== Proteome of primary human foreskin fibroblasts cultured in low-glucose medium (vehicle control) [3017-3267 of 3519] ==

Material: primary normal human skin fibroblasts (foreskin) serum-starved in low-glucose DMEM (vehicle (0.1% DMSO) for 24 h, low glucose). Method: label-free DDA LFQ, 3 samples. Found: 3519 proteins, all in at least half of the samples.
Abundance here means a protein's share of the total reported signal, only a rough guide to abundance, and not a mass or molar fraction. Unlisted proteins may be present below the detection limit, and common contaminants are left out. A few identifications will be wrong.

Kinesin light chain 2 (KLC2): 11 ppm; Membrane cofactor protein (CD46): 11 ppm; BAR/IMD domain-containing adapter protein 2 (BAIAP2): 11 ppm; Large ribosomal subunit protein mL50 (MRPL50): 11 ppm; FMR1-interacting protein NUFIP2 (NUFIP2): 11 ppm; E3 ubiquitin-protein ligase TRIM22 (TRIM22): 11 ppm; Ribosyldihydronicotinamide dehydrogenase [quinone] (NQO2): 11 ppm; Telomere length regulation protein TEL2 homolog (TELO2): 11 ppm; Basal cell adhesion molecule (BCAM): 11 ppm; SH3 domain-binding protein 4 (SH3BP4): 11 ppm; NudC domain-containing protein 3 (NUDCD3): 11 ppm; Collectin-12 (COLEC12): 11 ppm, seen in 2 of 3; Coronin-2B (CORO2B): 11 ppm; Dual specificity protein phosphatase 12 (DUSP12): 11 ppm; Acetyl-coenzyme A transporter 1 (SLC33A1): 11 ppm; Ribose-phosphate pyrophosphokinase 2 (PRPS2): 11 ppm; Dynactin subunit 6 (DCTN6): 11 ppm; Caveolae-associated protein 2 (CAVIN2): 11 ppm; Steroid receptor RNA activator 1 (SRA1): 11 ppm; Ubiquitin-conjugating enzyme E2 G2 (UBE2G2): 11 ppm; UPF0598 protein C8orf82 (C8orf82): 11 ppm, seen in 2 of 3; von Willebrand factor A domain-containing protein 8 (VWA8): 11 ppm, seen in 2 of 3; MICOS complex subunit MIC27 (APOOL): 11 ppm; Armadillo repeat-containing X-linked protein 2 (ARMCX2): 11 ppm; N-sulphoglucosamine sulphohydrolase (SGSH): 11 ppm; Cytotoxic granule associated RNA binding protein TIA1 (TIA1): 11 ppm; Armadillo repeat-containing X-linked protein 1 (ARMCX1): 11 ppm; Deoxyribonuclease TATDN1 (TATDN1): 11 ppm.
Caspase-4 (CASP4/CASP5): 11 ppm; Conserved oligomeric Golgi complex subunit 7 (COG7): 11 ppm, seen in 2 of 3; Ubiquitin-protein ligase E3A (UBE3A): 11 ppm; Myotubularin-related protein 9 (MTMR9): 11 ppm; Thiosulfate sulfurtransferase (TST): 11 ppm, seen in 2 of 3; Dynactin subunit 5 (DCTN5): 11 ppm; Cyclin-K (CCNK): 11 ppm; Activating signal cointegrator 1 complex subunit 2 (ASCC2): 11 ppm; Negative elongation factor A (NELFA): 11 ppm; Calcium uptake protein 1, mitochondrial (MICU1): 11 ppm; Inositol polyphosphate 5-phosphatase OCRL (OCRL): 11 ppm; Biogenesis of lysosome-related organelles complex 1 subunit 1 (BLOC1S1): 11 ppm; Dipeptidyl peptidase 9 (DPP9): 11 ppm; Enhancer of mRNA-decapping protein 3 (EDC3): 11 ppm; Paired amphipathic helix protein Sin3a (SIN3A): 10 ppm; Serine/threonine-protein kinase MRCK alpha (CDC42BPA): 10 ppm; Leucine-rich repeat-containing protein 57 (LRRC57): 10 ppm; 5'-deoxynucleotidase HDDC2 (HDDC2): 10 ppm; Trafficking protein particle complex subunit 4 (TRAPPC4): 10 ppm; Nuclear factor of activated T-cells, cytoplasmic 4 (NFATC4): 10 ppm; Nucleoporin p58/p45 (NUP58): 10 ppm; Cell division cycle protein 23 homolog (CDC23): 10 ppm; U3 small nucleolar RNA-associated protein 15 homolog (UTP15): 10 ppm; Atrial natriuretic peptide receptor 2 (NPR2): 10 ppm; Putative hydroxypyruvate isomerase (HYI): 10 ppm; Intraflagellar transport protein 25 homolog (IFT25): 10 ppm; Molybdopterin synthase catalytic subunit (MOCS2): 10 ppm; Methylated-DNA--protein-cysteine methyltransferase (MGMT): 10 ppm, seen in 2 of 3.
Renin receptor (ATP6AP2): 10 ppm; Large ribosomal subunit protein uL14m (MRPL14): 10 ppm; Methyl-CpG-binding domain protein 2 (MBD2): 10 ppm, seen in 2 of 3; Pseudouridine-5'-phosphatase (PUDP): 10 ppm; Nectin-2 (NECTIN2): 10 ppm, seen in 2 of 3; CD2 antigen cytoplasmic tail-binding protein 2 (CD2BP2): 10 ppm; Nucleolar complex protein 3 homolog (NOC3L): 10 ppm, seen in 2 of 3; NADH dehydrogenase [ubiquinone] 1 alpha subcomplex subunit 2 (NDUFA2): 10 ppm, seen in 2 of 3; Homer protein homolog 3 (HOMER3): 10 ppm; Putative nucleotidyltransferase MAB21L1 (MAB21L1/MAB21L2): 10 ppm; 5'-nucleotidase domain-containing protein 2 (NT5DC2): 10 ppm; Tripartite motif-containing protein 3 (TRIM3): 9.9 ppm; Trafficking protein particle complex subunit 5 (TRAPPC5): 9.9 ppm; Epsilon-sarcoglycan (SGCE): 9.9 ppm; TSC22 domain family protein 4 (TSC22D4): 9.9 ppm; Phospholipid scramblase 3 (PLSCR3): 9.9 ppm, seen in 2 of 3; Ubiquitin-conjugating enzyme E2 G1 (UBE2G1): 9.9 ppm; Polyglutamine-binding protein 1 (PQBP1): 9.9 ppm; Phosphatidylinositol 5-phosphate 4-kinase type-2 gamma (PIP4K2C): 9.9 ppm; tRNA (adenine(58)-N(1))-methyltransferase non-catalytic subunit TRM6 (TRMT6): 9.8 ppm; Rho guanine nucleotide exchange factor 10 (ARHGEF10): 9.8 ppm; Zinc finger CCCH domain-containing protein 4 (ZC3H4): 9.8 ppm; Protein PRRC2A (PRRC2A): 9.8 ppm; Thioredoxin domain-containing protein 15 (TXNDC15): 9.8 ppm; Transcription factor JunD (JUND): 9.8 ppm; Alpha-globin transcription factor CP2 (TFCP2): 9.8 ppm; RUS family member 1 (RUSF1): 9.8 ppm; Armadillo repeat-containing protein 10 (ARMC10): 9.8 ppm.
Calcium homeostasis modulator protein 5 (CALHM5): 9.8 ppm; Glucosamine-6-phosphate deaminase 1 (GNPDA1): 9.7 ppm, seen in 2 of 3; F-BAR domain only protein 2 (FCHO2): 9.7 ppm; Guanine nucleotide-binding protein G(I)/G(S)/G(O) subunit gamma-5 (GNG5): 9.7 ppm; U3 small nucleolar ribonucleoprotein protein IMP3 (IMP3): 9.7 ppm; Large ribosomal subunit protein uL22m (MRPL22): 9.7 ppm, seen in 2 of 3; Protein Hikeshi (HIKESHI): 9.7 ppm; Maestro heat-like repeat-containing protein family member 1 (MROH1): 9.7 ppm; Ataxin-3 (ATXN3): 9.7 ppm; Liprin-alpha-1 (PPFIA1): 9.6 ppm; Periodic tryptophan protein 2 homolog (PWP2): 9.6 ppm; TBC1 domain family member 2A (TBC1D2): 9.6 ppm; Ethanolamine-phosphate cytidylyltransferase (PCYT2): 9.6 ppm; GRIP1-associated protein 1 (GRIPAP1): 9.6 ppm; RNA polymerase II-associated factor 1 homolog (PAF1): 9.6 ppm; Syntaxin-binding protein 5 (STXBP5): 9.5 ppm; Mitochondrial import receptor subunit TOM7 homolog (TOMM7): 9.5 ppm, seen in 2 of 3; Ran-binding protein 9 (RANBP9): 9.5 ppm; Trafficking protein particle complex subunit 11 (TRAPPC11): 9.5 ppm; Glioma pathogenesis-related protein 1 (GLIPR1): 9.5 ppm; Serine/threonine-protein phosphatase 2A 65 kDa regulatory subunit A beta isoform (PPP2R1B): 9.4 ppm; Pannexin-1 (PANX1): 9.4 ppm; Solute carrier family 12 member 9 (SLC12A9): 9.4 ppm; Set1/Ash2 histone methyltransferase complex subunit ASH2 (ASH2L): 9.4 ppm; General transcription factor IIF subunit 1 (GTF2F1): 9.4 ppm; Conserved oligomeric Golgi complex subunit 4 (COG4): 9.4 ppm; 2-oxoisovalerate dehydrogenase subunit alpha, mitochondrial (BCKDHA): 9.4 ppm; Phosphatidylserine lipase ABHD16A (ABHD16A): 9.3 ppm.
Cap-specific mRNA (nucleoside-2'-O-)-methyltransferase 1 (CMTR1): 9.3 ppm; Sorting nexin-4 (SNX4): 9.3 ppm; Cell division cycle protein 16 homolog (CDC16): 9.3 ppm; Protein O-glucosyltransferase 2 (POGLUT2): 9.2 ppm, seen in 2 of 3; Serine/threonine-protein phosphatase 1 regulatory subunit 10 (PPP1R10): 9.2 ppm; Conserved oligomeric Golgi complex subunit 5 (COG5): 9.2 ppm, seen in 2 of 3; Dehydrogenase/reductase SDR family member 7B (DHRS7B): 9.2 ppm; PITH domain-containing protein 1 (PITHD1): 9.2 ppm, seen in 2 of 3; BRISC complex subunit Abraxas 2 (ABRAXAS2): 9.2 ppm; Trans-Golgi network integral membrane protein 2 (TGOLN2): 9.2 ppm; RNA-binding protein 10 (RBM10): 9.2 ppm; Gap junction alpha-1 protein (GJA1): 9.1 ppm; SWI/SNF complex subunit SMARCC1 (SMARCC1): 9.1 ppm; Serine hydrolase RBBP9 (RBBP9): 9.1 ppm, seen in 2 of 3; Alpha-endosulfine (ENSA): 9.1 ppm, seen in 2 of 3; Maleylacetoacetate isomerase (GSTZ1): 9.1 ppm; GPI-anchor transamidase component PIGU (PIGU): 9.1 ppm; Protein kinase C iota type (PRKCI): 9 ppm; Cytosolic phospholipase A2 (PLA2G4A): 9 ppm; Arfaptin-2 (ARFIP2): 9 ppm; Large ribosomal subunit protein mL45 (MRPL45): 9 ppm, seen in 2 of 3; DNA ligase 3 (LIG3): 9 ppm; Zinc finger protein ubi-d4 (DPF2): 9 ppm; Cleavage and polyadenylation specificity factor subunit 2 (CPSF2): 9 ppm; Chromosome alignment-maintaining phosphoprotein 1 (CHAMP1): 9 ppm; Vacuolar protein-sorting-associated protein 25 (VPS25): 9 ppm; Oxysterol-binding protein-related protein 5 (OSBPL5): 9 ppm; COMM domain-containing protein 5 (COMMD5): 8.9 ppm.
Protein EFR3 homolog A (EFR3A): 8.9 ppm; Cordon-bleu protein-like 1 (COBLL1): 8.9 ppm; Solute carrier family 35 member B1 (SLC35B1): 8.9 ppm; Inositol polyphosphate 5-phosphatase K (INPP5K): 8.9 ppm; Matrix-remodeling-associated protein 7 (MXRA7): 8.9 ppm, seen in 2 of 3; Cyclin-dependent kinase 2 (CDK2/CDK3): 8.9 ppm; Transmembrane protein 11, mitochondrial (TMEM11): 8.9 ppm; Plasma alpha-L-fucosidase (FUCA2): 8.8 ppm; Adenylate kinase isoenzyme 5 (AK5): 8.8 ppm; Exosome complex component RRP46 (EXOSC5): 8.8 ppm; NADH dehydrogenase [ubiquinone] 1 alpha subcomplex subunit 3 (NDUFA3): 8.8 ppm; Cyclin-dependent kinase 4 inhibitor C (CDKN2C): 8.8 ppm; NADH-ubiquinone oxidoreductase chain 4 (MT-ND4): 8.8 ppm; Anthrax toxin receptor 2 (ANTXR2): 8.7 ppm; Armadillo repeat-containing protein 1 (ARMC1): 8.7 ppm, seen in 2 of 3; Secretory carrier-associated membrane protein 4 (SCAMP4): 8.7 ppm; CTTNBP2 N-terminal-like protein (CTTNBP2NL): 8.7 ppm, seen in 2 of 3; Angio-associated migratory cell protein (AAMP): 8.7 ppm; Migration and invasion enhancer 1 (MIEN1): 8.7 ppm, seen in 2 of 3; Sister chromatid cohesion protein PDS5 homolog A (PDS5A): 8.7 ppm; CCR4-NOT transcription complex subunit 3 (CNOT3): 8.6 ppm; Pyruvate dehydrogenase protein X component, mitochondrial (PDHX): 8.6 ppm; Protein YIPF4 (YIPF4): 8.6 ppm, seen in 2 of 3; Rab-like protein 6 (RABL6): 8.6 ppm; Tripartite motif-containing protein 59 (TRIM59): 8.6 ppm; SWI/SNF-related matrix-associated actin-dependent regulator of chromatin subfamily A member 1 (SMARCA1): 8.6 ppm; Bisphosphoglycerate mutase (BPGM): 8.6 ppm; Splicing factor 3B subunit 4 (SF3B4): 8.6 ppm, seen in 2 of 3.
Alpha-galactosidase A (GLA): 8.6 ppm; NADH-ubiquinone oxidoreductase chain 1 (MT-ND1): 8.6 ppm; Kinetochore-associated protein 1 (KNTC1): 8.5 ppm; EKC/KEOPS complex subunit TP53RK (TP53RK): 8.5 ppm; Pseudouridylate synthase 7 homolog (PUS7): 8.5 ppm; Zinc finger CCCH domain-containing protein 7B (ZC3H7B): 8.5 ppm; Caspase-6 (CASP6): 8.5 ppm; Ubiquitin-conjugating enzyme E2 E2 (UBE2E2/UBE2E3/UBE2E1): 8.5 ppm, seen in 2 of 3; ADP-ribose glycohydrolase MACROD1 (MACROD1): 8.5 ppm; CTP synthase 2 (CTPS2): 8.5 ppm; 1-acyl-sn-glycerol-3-phosphate acyltransferase gamma (AGPAT3): 8.4 ppm; Dual specificity mitogen-activated protein kinase kinase 4 (MAP2K4): 8.4 ppm; WD repeat-containing protein 43 (WDR43): 8.4 ppm; Proton-coupled zinc antiporter SLC30A1 (SLC30A1): 8.4 ppm; Thioredoxin reductase 2, mitochondrial (TXNRD2): 8.4 ppm; Nucleolar protein 11 (NOL11): 8.4 ppm; Protein misato homolog 1 (MSTO1): 8.3 ppm, seen in 2 of 3; Paired mesoderm homeobox protein 1 (PRRX1): 8.3 ppm, seen in 2 of 3; Beta-1,3-glucosyltransferase (B3GLCT): 8.3 ppm; Ragulator complex protein LAMTOR2 (LAMTOR2): 8.3 ppm; NADH dehydrogenase [ubiquinone] 1 beta subcomplex subunit 5, mitochondrial (NDUFB5): 8.3 ppm; Sulfiredoxin-1 (SRXN1): 8.3 ppm; Squalene monooxygenase (SQLE): 8.3 ppm; Ras GTPase-activating protein 3 (RASA3): 8.2 ppm; Selenoprotein F (SELENOF): 8.2 ppm; Ribonucleases P/MRP protein subunit POP1 (POP1): 8.2 ppm; Bifunctional polynucleotide phosphatase/kinase (PNKP): 8.2 ppm; GA-binding protein alpha chain (GABPA): 8.2 ppm.
MAP kinase-activated protein kinase 2 (MAPKAPK2): 8.2 ppm, seen in 2 of 3; Cytochrome P450 20A1 (CYP20A1): 8.2 ppm; Guanine nucleotide-binding protein G(i) subunit alpha-1 (GNAI1): 8.1 ppm, seen in 2 of 3; Endoplasmic reticulum-Golgi intermediate compartment protein 3 (ERGIC3): 8.1 ppm, seen in 2 of 3; Protein FAM234A (FAM234A): 8.1 ppm; Serine/threonine-protein kinase VRK2 (VRK2): 8.1 ppm; NAD kinase 2, mitochondrial (NADK2): 8 ppm; Protein FAM91A1 (FAM91A1): 8 ppm; Spliceosome-associated protein CWC27 homolog (CWC27): 8 ppm; ER membrane protein complex subunit 4 (EMC4): 8 ppm; Microtubule-associated protein RP/EB family member 3 (MAPRE3): 8 ppm; Alpha-(1,6)-fucosyltransferase (FUT8): 8 ppm; A-kinase anchor protein 8 (AKAP8): 8 ppm; Exostosin-1 (EXT1): 8 ppm; Protein ELYS (AHCTF1): 7.9 ppm; Cyclin-Y (CCNY): 7.9 ppm; MICAL-like protein 1 (MICALL1): 7.9 ppm, seen in 2 of 3; Zinc finger protein 428 (ZNF428): 7.9 ppm; Aldehyde dehydrogenase family 3 member B1 (ALDH3B1/ALDH3B2): 7.9 ppm; Dedicator of cytokinesis protein 11 (DOCK11): 7.9 ppm; DNA repair protein complementing XP-C cells (XPC): 7.9 ppm; Vesicle-associated membrane protein 5 (VAMP5): 7.8 ppm, seen in 2 of 3; Conserved oligomeric Golgi complex subunit 6 (COG6): 7.8 ppm; Slit homolog 1 protein (SLIT1): 7.8 ppm, seen in 2 of 3; F-box/LRR-repeat protein 8 (FBXL8): 7.8 ppm; DDB1- and CUL4-associated factor 7 (DCAF7): 7.8 ppm; Signal transducer and activator of transcription 5B (STAT5B/STAT5A): 7.7 ppm; Transformation/transcription domain-associated protein (TRRAP): 7.7 ppm.
CCR4-NOT transcription complex subunit 7 (CNOT7): 7.7 ppm, seen in 2 of 3; RAC-beta serine/threonine-protein kinase (AKT2): 7.7 ppm; Methylcrotonoyl-CoA carboxylase subunit alpha, mitochondrial (MCCC1): 7.7 ppm, seen in 2 of 3; U3 small nucleolar RNA-associated protein 14 homolog A (UTP14A): 7.7 ppm; Inositol 1,4,5-triphosphate receptor associated 1 (IRAG1): 7.7 ppm; Trafficking protein particle complex subunit 12 (TRAPPC12): 7.7 ppm; RNA-binding protein 27 (RBM27): 7.6 ppm, seen in 2 of 3; Phosphoribosyltransferase domain-containing protein 1 (PRTFDC1): 7.6 ppm; Chloride intracellular channel protein 3 (CLIC3): 7.6 ppm; Protein PALS2 (PALS2): 7.6 ppm; Ras-related protein Rab-4A (RAB4A): 7.6 ppm, seen in 2 of 3; Exosome complex component RRP40 (EXOSC3): 7.6 ppm, seen in 2 of 3; Nitric oxide synthase-interacting protein (NOSIP): 7.6 ppm; SWI/SNF-related matrix-associated actin-dependent regulator of chromatin subfamily D member 2 (SMARCD2): 7.6 ppm; DNA ligase 1 (LIG1): 7.6 ppm, seen in 2 of 3; Lysyl oxidase homolog 2 (LOXL2): 7.5 ppm; Retinol dehydrogenase 14 (RDH14): 7.5 ppm, seen in 2 of 3; Dual E2 ubiquitin-conjugating enzyme/E3 ubiquitin-protein ligase BIRC6 (BIRC6): 7.5 ppm; Lipid scramblase CLPTM1L (CLPTM1L): 7.5 ppm; Polypeptide N-acetylgalactosaminyltransferase 5 (GALNT5): 7.5 ppm, seen in 2 of 3; PTB domain-containing engulfment adapter protein 1 (GULP1): 7.4 ppm, seen in 2 of 3; Glomulin (GLMN): 7.4 ppm; DNA repair protein XRCC1 (XRCC1): 7.4 ppm; Mitochondrial Rho GTPase 1 (RHOT1): 7.4 ppm; Dihydrofolate reductase (DHFR): 7.4 ppm; Beta-glucuronidase (GUSB): 7.4 ppm; Protein-lysine N-trimethyltransferase SMYD5 (SMYD5): 7.4 ppm.